FAHFA 20:4_18:1

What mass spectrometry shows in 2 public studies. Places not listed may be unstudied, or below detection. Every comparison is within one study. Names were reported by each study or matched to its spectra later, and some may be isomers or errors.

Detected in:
feces (Mus musculus): 1 study
ear skin (Mus musculus): 1 study

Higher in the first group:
ear skin of mice at 10 weeks of age | Spade vs wild type at 10 weeks | 29x (n=3)